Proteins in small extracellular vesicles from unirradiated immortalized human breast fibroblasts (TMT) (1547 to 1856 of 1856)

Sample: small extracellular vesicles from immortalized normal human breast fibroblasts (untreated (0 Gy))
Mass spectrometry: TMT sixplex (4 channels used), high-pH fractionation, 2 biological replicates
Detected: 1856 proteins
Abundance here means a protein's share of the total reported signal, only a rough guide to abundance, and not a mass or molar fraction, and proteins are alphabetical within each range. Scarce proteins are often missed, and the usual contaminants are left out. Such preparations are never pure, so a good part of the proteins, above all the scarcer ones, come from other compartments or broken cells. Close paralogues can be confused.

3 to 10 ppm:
AASDHPPT L-aminoadipate-semialdehyde dehydrogenase-phosphopantetheinyl transferase — usual location: cytoplasm and cytosol
ABCB6 ATP-binding cassette sub-family B member 6 — usual location: cell membrane and mitochondrion
ACAP2 Arf-GAP with coiled-coil, ANK repeat and PH domain-containing protein 2 — usual location: cell membrane and endosome membrane
ACSL3 Fatty acid CoA ligase Acsl3 — usual location: mitochondrion and peroxisome
ADAR Double-stranded RNA-specific adenosine deaminase — usual location: cytoplasm and nucleus
ALDH2 Aldehyde dehydrogenase, mitochondrial — usual location: mitochondrion
AP1B1 AP-1 complex subunit beta-1 — usual location: Golgi and cytoplasmic vesicle
ARHGAP1 Rho GTPase-activating protein 1 — usual location: cytoplasm
ATP2B1 Plasma membrane calcium-transporting ATPase 1 — usual location: cell membrane and basolateral cell membrane
ATP6V0A1 V-type proton ATPase 116 kDa subunit a 1 — usual location: cytoplasmic vesicle and clathrin-coated vesicle membrane
ATP6V1C1 V-type proton ATPase subunit C 1 — usual location: cytoplasmic vesicle and secretory vesicle
BACE1 Beta-secretase 1 — usual location: cell membrane and Golgi
BMPR1A Bone morphogenetic protein receptor type-1A — usual location: cell membrane and cell surface
CALD1 Caldesmon — usual location: cytoplasm and cytoskeleton
CANT1 Soluble calcium-activated nucleotidase 1 — usual location: endoplasmic reticulum and Golgi
CHST14 Carbohydrate sulfotransferase 14 — usual location: Golgi
CMTR1 Cap-specific mRNA (nucleoside-2'-O-)-methyltransferase 1 — usual location: nucleus
CNN3 Calponin-3
COMMD3 COMM domain-containing protein 3 — usual location: cytoplasm and nucleus
CPNE8 Copine-8
CT47A1 Cancer/testis antigen 47A
DDX21 Nucleolar RNA helicase 2 — usual location: nucleus and nucleolus
DEK Protein DEK — usual location: nucleus
DNAJC10 DnaJ homolog subfamily C member 10 — usual location: endoplasmic reticulum
DNM1L Dynamin-1-like protein — usual location: cytoplasm and cytosol
DOCK5 Dedicator of cytokinesis protein 5 — usual location: cytoplasm and cell membrane
DPF2 Zinc finger protein ubi-d4 — usual location: nucleus and cytoplasm
EIF2B3 Translation initiation factor eIF2B subunit gamma — usual location: cytoplasm and cytosol
EIF4G2 Eukaryotic translation initiation factor 4 gamma 2
ENAH Protein enabled homolog — usual location: cytoplasm and cytoskeleton
EPG5 Ectopic P granules protein 5 homolog — usual location: cytoplasm and perinuclear region
ERCC2 General transcription and DNA repair factor IIH helicase subunit XPD — usual location: nucleus and cytoplasm
ERLIN1 Erlin-1 — usual location: endoplasmic reticulum
EXOC7 Exocyst complex component 7 — usual location: cytoplasm and cytosol
FAM234A Protein FAM234A — usual location: membrane
FAM98A Protein FAM98A
FDFT1 Squalene synthase — usual location: endoplasmic reticulum
FERMT2 Fermitin family homolog 2 — usual location: cytoplasm and cell cortex
FXR2 RNA-binding protein FXR2 — usual location: cytoplasm and cytoplasmic ribonucleoprotein granule
GALC Galactocerebrosidase — usual location: lysosome
GBE1 1,4-alpha-glucan-branching enzyme
GLA Alpha-galactosidase A — usual location: lysosome
GMPPA Mannose-1-phosphate guanylyltransferase regulatory subunit alpha — usual location: cytoplasm
GOLM1 Golgi membrane protein 1 — usual location: Golgi
GRB2 Growth factor receptor-bound protein 2 — usual location: nucleus and cytoplasm
HERC1 Probable E3 ubiquitin-protein ligase HERC1 — usual location: membrane and cytoplasm
HERC2 E3 ubiquitin-protein ligase HERC2 — usual location: cytoplasm and cytoskeleton
HERC4 Probable E3 ubiquitin-protein ligase HERC4 — usual location: cytoplasm and cytosol
HGFAC Hepatocyte growth factor activator serine protease — usual location: secreted
HIP1 Huntingtin-interacting protein 1 — usual location: cytoplasm and nucleus
HMGCS1 Hydroxymethylglutaryl-CoA synthase, cytoplasmic — usual location: cytoplasm
HSD17B4 Peroxisomal multifunctional enzyme type 2 — usual location: peroxisome
IFITM3 Interferon-induced transmembrane protein 3 — usual location: cell membrane and late endosome membrane
IGFBP4 Insulin-like growth factor-binding protein 4 — usual location: secreted
ILK Scaffold protein ILK — usual location: cell junction and focal adhesion
INF2 Inverted formin-2 — usual location: cytoplasm and perinuclear region
IPO4 Importin-4 — usual location: cytoplasm and nucleus
IPO9 Importin-9 — usual location: cytoplasm and nucleus
JAK1 Tyrosine-protein kinase JAK1 — usual location: endomembrane system
KPNA6 Importin subunit alpha-7
LARP1 La-related protein 1 — usual location: cytoplasm and cytoplasmic granule
LMBRD1 Lysosomal cobalamin transport escort protein LMBD1 — usual location: endoplasmic reticulum and lysosome
LNPEP Leucyl-cystinyl aminopeptidase — usual location: cell membrane and secreted
LNPK Endoplasmic reticulum junction formation protein lunapark — usual location: endoplasmic reticulum
LRRC15 Leucine-rich repeat-containing protein 15 — usual location: cell membrane
LRRC47 Leucine-rich repeat-containing protein 47
LRRC59 Leucine-rich repeat-containing protein 59 — usual location: microsome membrane and endoplasmic reticulum
LTBP4 Latent-transforming growth factor beta-binding protein 4 — usual location: secreted and extracellular space
MACROH2A1 Core histone macro-H2A.1 — usual location: nucleus and chromosome
MAGED2 Melanoma-associated antigen D2
MAN2B2 Epididymis-specific alpha-mannosidase — usual location: secreted
MEAK7 MTOR-associated protein MEAK7 — usual location: membrane and cytoplasm
MEGF6 Multiple epidermal growth factor-like domains protein 6 — usual location: secreted
MET Hepatocyte growth factor receptor — usual location: membrane and secreted
MINK1 Misshapen-like kinase 1 — usual location: cytoplasm and postsynaptic density
MITD1 MIT domain-containing protein 1 — usual location: late endosome membrane and midbody
MOGS Mannosyl-oligosaccharide glucosidase — usual location: endoplasmic reticulum
MTR Methionine synthase — usual location: cytoplasm
MVB12B Multivesicular body subunit 12B — usual location: endosome and late endosome membrane
MYO9B Unconventional myosin-IXb — usual location: cytoplasm and cell cortex
NAA10 N-alpha-acetyltransferase 10 — usual location: cytoplasm and nucleus
NAGLU Alpha-N-acetylglucosaminidase — usual location: lysosome
NCBP1 Nuclear cap-binding protein subunit 1 — usual location: nucleus and cytoplasm
NDFIP2 NEDD4 family-interacting protein 2 — usual location: endosome membrane and Golgi
NFKB2 Nuclear factor NF-kappa-B p100 subunit — usual location: nucleus and cytoplasm
NOB1 RNA-binding protein NOB1 — usual location: nucleus
P3H4 Endoplasmic reticulum protein SC65 — usual location: endoplasmic reticulum
PCSK9 Proprotein convertase subtilisin/kexin type 9 — usual location: cytoplasm and secreted
PLBD2 Putative phospholipase B-like 2 — usual location: lysosome
PNO1 RNA-binding protein PNO1 — usual location: nucleus and nucleolus
PPP2CA Serine/threonine-protein phosphatase 2A catalytic subunit alpha isoform — usual location: cytoplasm and nucleus
PPP3CA Protein phosphatase 3 catalytic subunit alpha — usual location: cytoplasm and cell membrane
PRKCA Protein kinase C alpha type — usual location: cytoplasm and cell membrane
RAI14 Ankycorbin — usual location: cytoplasm and cytoskeleton
RBBP4 Histone-binding protein RBBP4 — usual location: nucleus and chromosome
RNF20 E3 ubiquitin-protein ligase BRE1A — usual location: nucleus
RPN2 Dolichyl-diphosphooligosaccharide--protein glycosyltransferase subunit 2 — usual location: endoplasmic reticulum
SACM1L Phosphatidylinositol-3-phosphatase SAC1 — usual location: endoplasmic reticulum and Golgi
SAMHD1 Deoxynucleoside triphosphate triphosphohydrolase SAMHD1 — usual location: nucleus and chromosome
SEMA3D Semaphorin-3D — usual location: secreted
SERPINB7 Serpin B7 — usual location: cytoplasm
SKP1 S-phase kinase-associated protein 1
SLC12A4 Solute carrier family 12 member 4 — usual location: cell membrane
SLC12A9 Solute carrier family 12 member 9 — usual location: cell membrane and lysosome
SLC16A2 Monocarboxylate transporter 8 — usual location: cell membrane and apical cell membrane
SLC30A1 Proton-coupled zinc antiporter SLC30A1 — usual location: cell membrane and basolateral cell membrane
SLFN11 Schlafen family member 11 — usual location: nucleus and chromosome
SMARCA5 SWI/SNF-related matrix-associated actin-dependent regulator of chromatin subfamily A member 5 — usual location: nucleus and chromosome
SPANXB1 Sperm protein associated with the nucleus on the X chromosome B1 — usual location: cytoplasm and nucleus
SRSF10 Serine/arginine-rich splicing factor 10 — usual location: nucleus and cytoplasm
SYNE1 Nesprin-1 — usual location: nucleus and cytoplasm
SYT11 Synaptotagmin-11 — usual location: cytoplasmic vesicle membrane and perikaryon
TBCB Tubulin-folding cofactor B — usual location: cytoplasm and cytoskeleton
TCAF1 TRPM8 channel-associated factor 1 — usual location: cell membrane
TM9SF1 Transmembrane 9 superfamily member 1 — usual location: lysosome and cytoplasmic vesicle
TOMM34 Mitochondrial import receptor subunit TOM34 — usual location: cytoplasm and mitochondrion
TPD52L2 Tumor protein D54
TRIM25 E3 ubiquitin/ISG15 ligase TRIM25 — usual location: cytoplasm and stress granule
TRIO Triple functional domain protein — usual location: cytoplasm and cell projection
TSNAX Translin-associated protein X — usual location: cytoplasm and perinuclear region
TXNL1 Thioredoxin-like protein 1 — usual location: cytoplasm and nucleus
U2AF1 Splicing factor U2AF 35 kDa subunit — usual location: nucleus
UBE2N Ubiquitin-conjugating enzyme E2 N — usual location: nucleus and cytoplasm
USP14 Ubiquitin carboxyl-terminal hydrolase 14 — usual location: cytoplasm and cell membrane
USP15 Ubiquitin carboxyl-terminal hydrolase 15 — usual location: cytoplasm and nucleus
VPS35L VPS35 endosomal protein-sorting factor-like — usual location: membrane and endosome
VPS53 Vacuolar protein sorting-associated protein 53 homolog — usual location: Golgi and endosome membrane
WDR6 tRNA (34-2'-O)-methyltransferase regulator WDR6 — usual location: cytoplasm
XAB2 Pre-mRNA-splicing factor SYF1 — usual location: nucleus
YKT6 Synaptobrevin homolog YKT6 — usual location: cytoplasm and cytosol

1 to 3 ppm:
ABCF2 ATP-binding cassette sub-family F member 2
ANXA3 Annexin A3
ARAP1 Arf-GAP with Rho-GAP domain, ANK repeat and PH domain-containing protein 1 — usual location: cytoplasm and Golgi
ARL6IP4 ADP-ribosylation factor-like protein 6-interacting protein 4 — usual location: nucleus and nucleolus
ARRDC1 Arrestin domain-containing protein 1 — usual location: cell membrane
ATP6V1F V-type proton ATPase subunit F — usual location: cytoplasmic vesicle and secretory vesicle
B3GALT6 Beta-1,3-galactosyltransferase 6 — usual location: Golgi
B3GNT9 UDP-GlcNAc:betaGal beta-1,3-N-acetylglucosaminyltransferase 9 — usual location: Golgi
BECN1 Beclin-1 — usual location: cytoplasm and Golgi
BTAF1 TATA-binding protein-associated factor 172 — usual location: nucleus
CBX3 Chromobox protein homolog 3 — usual location: nucleus
CDC42BPB Serine/threonine-protein kinase MRCK beta — usual location: cytoplasm and cell membrane
CHID1 Chitinase domain-containing protein 1 — usual location: secreted and lysosome
CHLSN Protein cholesin — usual location: secreted
CHMP2A Charged multivesicular body protein 2a — usual location: late endosome membrane and nucleus
CHPF Chondroitin sulfate synthase 2 — usual location: Golgi and cytoplasm
CLEC3B Tetranectin — usual location: secreted
COG5 Conserved oligomeric Golgi complex subunit 5 — usual location: cytoplasm and cytosol
COL8A1 Collagen alpha-1(VIII) chain — usual location: secreted and extracellular space
COMMD1 COMM domain-containing protein 1 — usual location: nucleus and cytoplasm
COTL1 Coactosin-like protein — usual location: cytoplasm and cytoskeleton
CSNK2A1 Casein kinase II subunit alpha — usual location: nucleus
CTSC Dipeptidyl peptidase 1 — usual location: lysosome
CUL3 Cullin-3 — usual location: nucleus and Golgi
CUL4A Cullin-4A
CYRIB CYFIP-related Rac1 interactor B — usual location: membrane and mitochondrion
DBN1 Drebrin — usual location: cytoplasm and cell projection
DHX16 Pre-mRNA-splicing factor ATP-dependent RNA helicase DHX16 — usual location: nucleus and nucleoplasm
DMD Dystrophin — usual location: cell membrane and sarcolemma
DNAJB9 DnaJ homolog subfamily B member 9 — usual location: endoplasmic reticulum
DOCK11 Dedicator of cytokinesis protein 11
DST Dystonin — usual location: cytoplasm and cytoskeleton
EHD3 EH domain-containing protein 3 — usual location: recycling endosome membrane and cell membrane
EIF2AK2 Interferon-induced, double-stranded RNA-activated protein kinase — usual location: cytoplasm and nucleus
EIF2B4 Translation initiation factor eIF2B subunit delta — usual location: cytoplasm and cytosol
EIF2B5 Translation initiation factor eIF2B subunit epsilon — usual location: cytoplasm and cytosol
EIF5B Eukaryotic translation initiation factor 5B — usual location: cytoplasm
EIF6 Eukaryotic translation initiation factor 6 — usual location: cytoplasm and nucleus
EPM2AIP1 EPM2A-interacting protein 1 — usual location: endoplasmic reticulum
EPS15 Epidermal growth factor receptor substrate 15 — usual location: cytoplasm and cell membrane
ERGIC3 Endoplasmic reticulum-Golgi intermediate compartment protein 3 — usual location: endoplasmic reticulum and Golgi
ERO1A ERO1-like protein alpha — usual location: endoplasmic reticulum and Golgi
FARP1 FERM, ARHGEF and pleckstrin domain-containing protein 1 — usual location: cell membrane and synapse
FDPS Farnesyl pyrophosphate synthase — usual location: cytoplasm
GFPT2 Glutamine--fructose-6-phosphate aminotransferase [isomerizing] 2
GLS Glutaminase kidney isoform, mitochondrial — usual location: mitochondrion and cytoplasm
GNPNAT1 Glucosamine 6-phosphate N-acetyltransferase — usual location: Golgi and endosome membrane
GOLIM4 Golgi integral membrane protein 4 — usual location: Golgi and endosome membrane
GOLPH3 Golgi phosphoprotein 3 — usual location: Golgi and mitochondrion
GPC6 Glypican-6 — usual location: cell membrane and secreted
GSDME Gasdermin-E — usual location: cell membrane and cytoplasm
GSK3A Glycogen synthase kinase-3 alpha
H6PD GDH/6PGL endoplasmic bifunctional protein — usual location: endoplasmic reticulum
HK2 Hexokinase-2 — usual location: mitochondrion and cytoplasm
HMOX1 Heme oxygenase 1 — usual location: endoplasmic reticulum
HTT Huntingtin — usual location: cytoplasm and nucleus
IDH2 Isocitrate dehydrogenase [NADP], mitochondrial — usual location: mitochondrion
IQGAP3 Ras GTPase-activating-like protein IQGAP3
KCNMA1 Calcium-activated potassium channel subunit alpha-1 — usual location: cell membrane
KLHL22 Kelch-like protein 22 — usual location: cytoplasm and cytosol
KPNA4 Importin subunit alpha-3 — usual location: cytoplasm and nucleus
LRCH3 DISP complex protein LRCH3 — usual location: cytoplasm
LRRFIP2 Leucine-rich repeat flightless-interacting protein 2
LTV1 Protein LTV1 homolog — usual location: cytoplasm
MCCC1 Methylcrotonoyl-CoA carboxylase subunit alpha, mitochondrial — usual location: mitochondrion
MGAT5 Alpha-1,6-mannosylglycoprotein 6-beta-N-acetylglucosaminyltransferase A — usual location: Golgi and secreted
MICAL2 [F-actin]-monooxygenase MICAL2 — usual location: nucleus and cytoplasm
MOB1B MOB kinase activator 1B — usual location: cytoplasm and nucleus
MRPL22 Large ribosomal subunit protein uL22m — usual location: mitochondrion
MTOR Serine/threonine-protein kinase mTOR — usual location: lysosome and endoplasmic reticulum
NAE1 NEDD8-activating enzyme E1 regulatory subunit — usual location: cell membrane
NF1 Neurofibromin — usual location: nucleus and nucleolus
NOMO2 BOS complex subunit NOMO2 — usual location: endoplasmic reticulum
NOP16 Nucleolar protein 16 — usual location: nucleus and nucleolus
OSBP Oxysterol-binding protein 1 — usual location: cytoplasm and cytosol
PACSIN3 Protein kinase C and casein kinase substrate in neurons protein 3 — usual location: cytoplasm and cell membrane
PAPSS1 Bifunctional 3'-phosphoadenosine 5'-phosphosulfate synthase 1
PCDHB8 Protocadherin beta-8 — usual location: cell membrane
PDXK Pyridoxal kinase — usual location: cytoplasm and cytosol
PI4KA Phosphatidylinositol 4-kinase alpha — usual location: cytoplasm and cell membrane
PLCB3 1-phosphatidylinositol 4,5-bisphosphate phosphodiesterase beta-3 — usual location: cytoplasm and membrane
PMPCA Mitochondrial-processing peptidase subunit alpha — usual location: mitochondrion
POLR2E DNA-directed RNA polymerases I, II, and III subunit RPABC1 — usual location: nucleus and nucleolus
POR NADPH--cytochrome P450 reductase — usual location: endoplasmic reticulum
PPA1 Inorganic pyrophosphatase — usual location: cytoplasm
PPFIBP1 Liprin-beta-1 — usual location: cytoplasm and cell cortex
PPP2R5D Serine/threonine-protein phosphatase 2A 56 kDa regulatory subunit delta isoform — usual location: cytoplasm and nucleus
PRPF4 U4/U6 small nuclear ribonucleoprotein Prp4 — usual location: nucleus
PRPF40A Pre-mRNA-processing factor 40 homolog A — usual location: nucleus
PSME2 Proteasome activator complex subunit 2
PTPN12 Tyrosine-protein phosphatase non-receptor type 12 — usual location: cytoplasm and cell junction
PTPRS Receptor-type tyrosine-protein phosphatase S — usual location: cell membrane and cell projection
RAB11FIP5 Rab11 family-interacting protein 5 — usual location: cytoplasm and recycling endosome membrane
RAB21 Ras-related protein Rab-21 — usual location: endoplasmic reticulum and Golgi
RCC2 Protein RCC2 — usual location: nucleus and nucleolus
RCN3 Reticulocalbin-3 — usual location: endoplasmic reticulum
RFLNB Refilin-B — usual location: cytoplasm and cytoskeleton
RMND5B E3 ubiquitin-protein transferase RMND5B — usual location: cytoplasm and cytosol
RNF40 E3 ubiquitin-protein ligase BRE1B — usual location: nucleus
SCFD1 Sec1 family domain-containing protein 1 — usual location: cytoplasm and endoplasmic reticulum
SCPEP1 Retinoid-inducible serine carboxypeptidase — usual location: secreted
SCYL1 N-terminal kinase-like protein — usual location: cytoplasm and cytoskeleton
SEC24B Protein transport protein Sec24B — usual location: cytoplasmic vesicle and copii-coated vesicle membrane
SET Protein SET — usual location: cytoplasm and cytosol
SHC1 SHC-transforming protein 1 — usual location: cytoplasm and cell junction
SHMT1 Serine hydroxymethyltransferase, cytosolic — usual location: cytoplasm
SLC39A10 Zinc transporter ZIP10 — usual location: cell membrane and apical cell membrane
SLC4A2 Anion exchange protein 2 — usual location: apical cell membrane and basolateral cell membrane
SLK STE20-like serine/threonine-protein kinase — usual location: cytoplasm
SMARCB1 SWI/SNF-related matrix-associated actin-dependent regulator of chromatin subfamily B member 1 — usual location: nucleus
SMN1 Survival motor neuron protein — usual location: nucleus and gem
SPAG9 C-Jun-amino-terminal kinase-interacting protein 4 — usual location: cytoplasm and perinuclear region
SPTLC1 Serine palmitoyltransferase 1 — usual location: endoplasmic reticulum
STAT2 Signal transducer and activator of transcription 2 — usual location: cytoplasm and nucleus
STAT6 Signal transducer and activator of transcription 6 — usual location: cytoplasm and nucleus
STK39 STE20/SPS1-related proline-alanine-rich protein kinase — usual location: cytoplasm and nucleus
STXBP3 Syntaxin-binding protein 3 — usual location: cytoplasm and cytosol
THOP1 Thimet oligopeptidase — usual location: cytoplasm
TJP1 Tight junction protein 1 — usual location: cell membrane and cell junction
TMEM43 Transmembrane protein 43 — usual location: endoplasmic reticulum and nucleus
TOR4A Torsin-4A — usual location: membrane
TRHDE Thyrotropin-releasing hormone-degrading ectoenzyme — usual location: membrane
TSKU Tsukushi — usual location: secreted
TTC27 Tetratricopeptide repeat protein 27
TUBGCP3 Gamma-tubulin complex component 3 — usual location: cytoplasm and cytoskeleton
TUBGCP4 Gamma-tubulin complex component 4 — usual location: cytoplasm and cytoskeleton
UAP1L1 UDP-N-acetylhexosamine pyrophosphorylase-like protein 1
UROD Uroporphyrinogen decarboxylase — usual location: cytoplasm and cytosol
USP34 Ubiquitin carboxyl-terminal hydrolase 34
WASHC2A WASH complex subunit 2A — usual location: early endosome membrane and cell membrane
WDR91 WD repeat-containing protein 91 — usual location: early endosome membrane and late endosome membrane
XYLT2 Xylosyltransferase 2 — usual location: Golgi and secreted
YPEL5 Protein yippee-like 5 — usual location: nucleus and cytoplasm
ZMPSTE24 CAAX prenyl protease 1 homolog — usual location: endoplasmic reticulum and nucleus

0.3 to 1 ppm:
ADSS2 Adenylosuccinate synthetase isozyme 2 — usual location: cytoplasm and mitochondrion
AFG2B ATPase family gene 2 protein homolog B — usual location: cytoplasm and cytoskeleton
APOL2 Apolipoprotein L2 — usual location: cytoplasm
ATM Serine-protein kinase ATM — usual location: nucleus and cytoplasmic vesicle
BROX BRO1 domain-containing protein BROX — usual location: nucleus
BYSL Bystin — usual location: cytoplasm and nucleus
CDC27 Cell division cycle protein 27 homolog — usual location: nucleus and cytoplasm
CHM Rab proteins geranylgeranyltransferase component A 1 — usual location: cytoplasm and cytosol
CHST12 Carbohydrate sulfotransferase 12 — usual location: Golgi
CNOT7 CCR4-NOT transcription complex subunit 7 — usual location: nucleus and cytoplasm
CPSF7 Cleavage and polyadenylation specificity factor subunit 7 — usual location: nucleus and cytoplasm
CTTNBP2NL CTTNBP2 N-terminal-like protein — usual location: cell projection and lamellipodium
DAG1 Dystroglycan 1 — usual location: secreted and extracellular space
ESYT2 Extended synaptotagmin-2 — usual location: cell membrane and endoplasmic reticulum
GASK1B Golgi-associated kinase 1B — usual location: Golgi
GDI1 Rab GDP dissociation inhibitor alpha — usual location: cytoplasm and Golgi
HMCN1 Hemicentin-1 — usual location: secreted and extracellular space
HSPA12A Heat shock 70 kDa protein 12A — usual location: cytoplasm and nucleus
IPO8 Importin-8 — usual location: cytoplasm and nucleus
LRCH1 Leucine-rich repeat and calponin homology domain-containing protein 1 — usual location: cytoplasm
MAP3K20 Mitogen-activated protein kinase kinase kinase 20 — usual location: cytoplasm and nucleus
MAPRE1 Microtubule-associated protein RP/EB family member 1 — usual location: cytoplasm and cytoskeleton
MPG DNA-3-methyladenine glycosylase — usual location: cytoplasm and mitochondrion
MTAP S-methyl-5'-thioadenosine phosphorylase — usual location: cytoplasm and nucleus
NCAPD3 Condensin-2 complex subunit D3 — usual location: nucleus
PPP4C Serine/threonine-protein phosphatase 4 catalytic subunit — usual location: cytoplasm and nucleus
PPP6R3 Serine/threonine-protein phosphatase 6 regulatory subunit 3 — usual location: cytoplasm and nucleus
PURA Transcriptional activator protein Pur-alpha — usual location: nucleus
QSOX2 Sulfhydryl oxidase 2 — usual location: membrane and secreted
RBM39 RNA-binding protein 39 — usual location: nucleus
RCN2 Reticulocalbin-2 — usual location: endoplasmic reticulum
SERPINA10 Protein Z-dependent protease inhibitor — usual location: secreted
SH3BP4 SH3 domain-binding protein 4 — usual location: membrane and clathrin-coated pit
TMOD3 Tropomodulin-3 — usual location: cytoplasm and cytoskeleton
TPM1 Tropomyosin alpha-1 chain — usual location: cytoplasm and cytoskeleton
TRAPPC11 Trafficking protein particle complex subunit 11 — usual location: Golgi
VPS39 Vam6/Vps39-like protein — usual location: cytoplasm and lysosome

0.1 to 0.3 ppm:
MAP2K3 Dual specificity mitogen-activated protein kinase kinase 3
NCAPG2 Condensin-2 complex subunit G2 — usual location: nucleus
OXSR1 Serine/threonine-protein kinase OSR1 — usual location: cytoplasm
PCDH10 Protocadherin-10 — usual location: cell membrane
RANGAP1 Ran GTPase-activating protein 1 — usual location: cytoplasm and nucleus
SH3GL1 Endophilin-A2 — usual location: cytoplasm and early endosome membrane
SRPK2 SRSF protein kinase 2 — usual location: cytoplasm and nucleus
UGCG Ceramide glucosyltransferase — usual location: Golgi
VIRMA Protein virilizer homolog — usual location: nucleus and nucleoplasm